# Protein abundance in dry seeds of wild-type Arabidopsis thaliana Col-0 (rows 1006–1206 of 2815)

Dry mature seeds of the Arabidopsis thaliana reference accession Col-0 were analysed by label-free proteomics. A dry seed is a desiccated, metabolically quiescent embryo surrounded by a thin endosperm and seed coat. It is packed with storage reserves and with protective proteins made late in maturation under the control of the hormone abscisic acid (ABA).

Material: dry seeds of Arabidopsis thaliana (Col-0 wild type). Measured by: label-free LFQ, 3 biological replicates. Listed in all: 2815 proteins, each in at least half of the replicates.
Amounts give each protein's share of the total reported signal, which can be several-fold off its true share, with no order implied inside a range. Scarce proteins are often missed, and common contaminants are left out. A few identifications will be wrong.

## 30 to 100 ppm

| gene name | protein name |
| --- | --- |
| AAE2 | Isovalerate--CoA ligase AAE2 |
| AAE5/AAE6 | Probable acyl-activating enzyme 5, peroxisomal |
| ABCF1 | ABC transporter F family member 1 |
| ACA8 | Calcium-transporting ATPase 8, plasma membrane-type |
| AGD9 | Probable ADP-ribosylation factor GTPase-activating protein AGD9 |
| AHA1 | ATPase 1, plasma membrane-type |
| AIG2B | Protein AIG2 B |
| ALATS | Alanine--tRNA ligase |
| ALDH10A8 | Aminoaldehyde dehydrogenase ALDH10A8, chloroplastic |
| AP2M | AP-2 complex subunit mu |
| At1g01800 | NAD(P)-binding Rossmann-fold superfamily protein |
| AT1G04170 | eukaryotic translation initiation factor 2 gamma subunit |
| At1g05350 | Ubiquitin-like modifier-activating enzyme 5 |
| At1g12230 | transaldolase |
| At1g14170 | F7A19.25 protein |
| At1g14810 | Semialdehyde dehydrogenase family protein |
| At1g27530 | Ubiquitin-fold modifier-conjugating enzyme 1 |
| At1g29370 | GBF-interacting protein 1 N-terminal domain-containing protein |
| At1g47980 | Desiccation-like protein |
| AT1G48860.2 |  |
| At1g49740 | (thale cress) hypothetical protein |
| At1g52670 | BCCP-Like Protein 1 |
| At1g56190 | Phosphoglycerate kinase 2, chloroplastic |
| AT1G64110 | DUO1-activated ATPase 1 |
| At2g02050 | NADH dehydrogenase [ubiquinone] 1 beta subcomplex subunit 7 |
| At2g03510 | Expressed protein |
| At2g04520 | Eukaryotic translation initiation factor 4C |
| At2g05580 | Uncharacterized protein |
| At2g18340 | Late embryogenesis abundant domain-containing protein / LEA domain-containing protein |
| At2g19940 | Probable N-acetyl-gamma-glutamyl-phosphate reductase, chloroplastic |
| At2g24580 | Probable sarcosine oxidase |
| At2g28790 | Pathogenesis-related thaumatin superfamily protein |
| At2g34160 | Uncharacterized protein At2g34160 |
| At2g35010 | Thioredoxin O1, mitochondrial |
| At2g37020 | Translin family protein |
| At2g45990 | Ribosomal RNA small subunit methyltransferase G |
| At3g02770 | Putative 4-hydroxy-4-methyl-2-oxoglutarate aldolase 1 |
| At3g06610 | DNA-binding enhancer protein-like protein |
| At3g07090 | AT3G07090 protein |
| AT3G07720.1 |  |
| At3g08030 | Uncharacterized protein At3g08030 |
| At3g09350 | Fes1A |
| At3g13930 | Dihydrolipoyllysine-residue acetyltransferase component 2 of pyruvate dehydrogenase complex, mitochondrial |
| At3g15090 | AT3g15090/K15M2_24 |
| At3g15290 | (thale cress) hypothetical protein |
| At3g16190 | Probable inactive nicotinamidase At3g16190 |
| At3g17940 | Aldose 1-epimerase |
| AT3G23570.3 |  |
| At3g26380 | Alpha-galactosidase |
| At3g26720 | Alpha-mannosidase At3g26720 |
| At3g27200 | At3g27200 |
| AT3G50590.2 |  |
| AT3G56130 | BCCP-Like Protein 3 |
| At3g62530 | Uncharacterized protein At3g62530 |
| AT4G10750.1 |  |
| AT4G17140.1 |  |
| At4g17830 | Acetylornithine deacetylase |
| At4g26210 | Copia-like retroelement pol polyprotein |
| At4g37550 | Acetamidase/Formamidase family protein |
| AT4G38220 | aquaporin interactor |
| AT5G05480.1 |  |
| At5g08530 | NADH dehydrogenase [ubiquinone] flavoprotein 1, mitochondrial |
| At5g12110 | Elongation factor 1-beta 1 |
| At5g14590 | Isocitrate dehydrogenase [NADP], chloroplastic/mitochondrial |
| At5g23890 | AT5G23890 protein |
| At5g34940 | Heparanase-like protein 3 |
| AT5G36210.1 |  |
| AT5G38530.1 | tryptophan synthase beta type 2 |
| At5g38830 | Cysteine--tRNA ligase 2, cytoplasmic |
| At5g46230 | Uncharacterized protein At5g46230 |
| AT5G59613.2 |  |
| ATTI2 | Defensin-like protein 193 |
| BETAA-AD | Beta-adaptin-like protein A |
| BRO1 | Vacuolar-sorting protein BRO1 |
| BXL6 | Probable beta-D-xylosidase 6 |
| CARB | Carbamoyl phosphate synthase arginine-specific large chain, chloroplastic |
| CATHB3 | Cathepsin B-like protease 3 |
| CDC48D | Cell division control protein 48 homolog D |
| CHI1 | Chalcone--flavanone isomerase 1 |
| CLPP4 | ATP-dependent Clp protease proteolytic subunit 4, chloroplastic |
| CML13 | Probable calcium-binding protein CML13 |
| COPT5 | Copper transporter 5 |
| CPN10-2/CPN10-1 | 10 kDa chaperonin 2, chloroplastic |
| CSE | Caffeoylshikimate esterase |
| CURT1B | Protein CURVATURE THYLAKOID 1B, chloroplastic |
| CYC1-2 | Cytochrome c1 2, heme protein, mitochondrial |
| CYP19-3 | Peptidyl-prolyl cis-trans isomerase CYP19-3 |
| CYP21-4 | Peptidyl-prolyl cis-trans isomerase CYP21-4 |
| CYP71A26 | Cytochrome P450 71A26 |
| CYP84A1 | Cytochrome P450 84A1 |
| CYP86B1 | Cytochrome P450 86B1 |
| CYP98A3 | Cytochrome P450 98A3 |
| CYS5 | Cysteine proteinase inhibitor 5 |
| CYTB5-D | Cytochrome B5 isoform D |
| CYTC-2 | Cytochrome c-2 |
| DDB1A | DNA damage-binding protein 1a |
| DEK4 | DEK domain-containing chromatin-associated protein 4 |
| DHAR3 | Glutathione S-transferase DHAR3, chloroplastic |
| DRT102 | DNA damage-repair/toleration protein DRT102 |
| EIF2B | Eukaryotic translation initiation factor 2 subunit beta |
| EIF6-2 | Eukaryotic translation initiation factor 6-2 |
| ERF1-1 | Eukaryotic peptide chain release factor subunit 1-1 |
| FAP1 | Fatty-acid-binding protein 1 |
| FKBP15-2 | Peptidyl-prolyl cis-trans isomerase FKBP15-2 |
| FKBP16-3 | Peptidyl-prolyl cis-trans isomerase FKBP16-3, chloroplastic |
| FQR1 | NAD(P)H dehydrogenase (quinone) FQR1 |
| FRO1 | NADH dehydrogenase [ubiquinone] iron-sulfur protein 4, mitochondrial |
| FUM1 | Fumarate hydratase 1, mitochondrial |
| GET3A | ATPase GET3A |
| GH3.15 | Indole-3-acetic acid-amido synthetase GH3.15 |
| GRF7 | 14-3-3-like protein GF14 nu |
| GRXC2 | Glutaredoxin-C2 |
| GRXS15 | Monothiol glutaredoxin-S15, mitochondrial |
| GSTU19 | Glutathione S-transferase U19 |
| GULLO2 | L-gulonolactone oxidase 2 |
| HEXO1 | Beta-hexosaminidase 1 |
| HGO | Homogentisate 1,2-dioxygenase |
| HMGB4 | High mobility group B protein 4 |
| HOP2 | Hsp70-Hsp90 organizing protein 2 |
| HOP3 | Hsp70-Hsp90 organizing protein 3 |
| HSP26.5 | 26.5 kDa heat shock protein, mitochondrial |
| HSP70-17 | Heat shock 70 kDa protein 17 |
| HSP70-7 | Heat shock 70 kDa protein 7, chloroplastic |
| IBR3 | Probable acyl-CoA dehydrogenase IBR3 |
| IIL1 | 3-isopropylmalate dehydratase large subunit, chloroplastic |
| IPMS1/IPMS2 | 2-isopropylmalate synthase 1, chloroplastic |
| IVD | Isovaleryl-CoA dehydrogenase, mitochondrial |
| KIWI | RNA polymerase II transcriptional coactivator KIWI |
| LHCB4.2 | Chlorophyll a-b binding protein CP29.2, chloroplastic |
| LTP1 | Non-specific lipid-transfer protein 1 |
| LYM1 | LysM domain-containing GPI-anchored protein 1 |
| MBD11 | Methyl-CpG-binding domain-containing protein 11 |
| MDH2 | Malate dehydrogenase 2, cytoplasmic |
| MES6 | Putative methylesterase 6 |
| MRF1 | MA3 DOMAIN-CONTAINING TRANSLATION REGULATORY FACTOR 1 |
| MRSA2 | Peptide methionine sulfoxide reductase A2 |
| MT4B | Metallothionein-like protein 4B |
| MVD1 | Diphosphomevalonate decarboxylase MVD1, peroxisomal |
| NAD7 | NADH dehydrogenase [ubiquinone] iron-sulfur protein 2 |
| NDPK2 | Nucleoside diphosphate kinase II, chloroplastic |
| NFYC3/NFYC9 | Nuclear transcription factor Y subunit C-3 |
| NLP3 | Omega-amidase, chloroplastic |
| NTF2A | Nuclear transport factor 2A |
| OBL1 | Triacylglycerol lipase OBL1 |
| OEP24B | Outer envelope pore protein 24B, chloroplastic |
| P4H4 | Probable prolyl 4-hydroxylase 4 |
| P5CSA | Delta-1-pyrroline-5-carboxylate synthase A |
| PAP6 | Plastid-lipid-associated protein 6, chloroplastic |
| PDH-E1 ALPHA | Pyruvate dehydrogenase E1 component subunit alpha-3, chloroplastic |
| PERK14/CEPR2 | Proline-rich receptor-like protein kinase PERK14 |
| petA | Cytochrome f |
| PIN1 | Peptidyl-prolyl cis-trans isomerase Pin1 |
| PIP | Proline iminopeptidase |
| PME3 | Pectinesterase/pectinesterase inhibitor 3 |
| PPA6 | Soluble inorganic pyrophosphatase 6, chloroplastic |
| psaB | Photosystem I P700 chlorophyll a apoprotein A2 |
| PSAE2 | Photosystem I reaction center subunit IV B, chloroplastic |
| PUMP1 | Mitochondrial uncoupling protein 1 |
| PVA11 | Vesicle-associated protein 1-1 |
| PVA12 | Vesicle-associated protein 1-2 |
| RAPTOR1 | Regulatory-associated protein of TOR 1 |
| RBSK | Ribokinase |
| RDL4 | Probable cysteine protease RDL4 |
| RGGB | RGG repeats nuclear RNA binding protein B |
| RPL14A | Large ribosomal subunit protein eL14z |
| RPL31B/RPL31A | Large ribosomal subunit protein eL31y |
| RPL7B | Large ribosomal subunit protein uL30y |
| RPN10 | 26S proteasome non-ATPase regulatory subunit 4 homolog |
| RPN12A | 26S proteasome non-ATPase regulatory subunit 8 homolog A |
| RPS14C | Small ribosomal subunit protein uS11x |
| RPS24A | Small ribosomal subunit protein eS24z |
| RPS25E/RPS25D/RPS25A | Small ribosomal subunit protein eS25w |
| rps3 | Small ribosomal subunit protein uS3c |
| SCPL35 | Serine carboxypeptidase-like 35 |
| SHM1 | Serine hydroxymethyltransferase 1, mitochondrial |
| SIR | Assimilatory sulfite reductase (ferredoxin), chloroplastic |
| SPP | Signal peptide peptidase |
| SRK2G/SRK2H | Serine/threonine-protein kinase SRK2G |
| SSL12 | Protein STRICTOSIDINE SYNTHASE-LIKE 12 |
| SSL5 | Protein STRICTOSIDINE SYNTHASE-LIKE 5 |
| STR16 | Thiosulfate sulfurtransferase 16, chloroplastic |
| STR9 | Rhodanese-like domain-containing protein 9, chloroplastic |
| STY8/STY17 | Serine/threonine-protein kinase STY8 |
| SUMO1 | Small ubiquitin-related modifier 1 |
| TENA_E | Bifunctional TENA-E protein |
| THF1 | Protein THYLAKOID FORMATION 1, chloroplastic |
| THRRS | Threonine--tRNA ligase, mitochondrial 1 |
| TIC110 | Protein TIC110, chloroplastic |
| TIF3H1 | Eukaryotic translation initiation factor 3 subunit H |
| TMN12 | Transmembrane 9 superfamily member 12 |
| TS1 | Threonine synthase 1, chloroplastic |
| UBP14 | Ubiquitin carboxyl-terminal hydrolase 14 |
| UCR1-1/UCR1-2 | Cytochrome b-c1 complex subunit Rieske-1, mitochondrial |
| UGD3 | UDP-glucose 6-dehydrogenase 3 |
| UGT74F2 | UDP-glycosyltransferase 74F2 |
| UGT80A2 | Sterol 3-beta-glucosyltransferase UGT80A2 |
| UPL2 | E3 ubiquitin-protein ligase UPL2 |
| VHA-D | V-type proton ATPase subunit D |
| VSP1 | Vegetative storage protein 1 |
| WPP2 | WPP domain-containing protein 2 |
| XDH1 | Xanthine dehydrogenase 1 |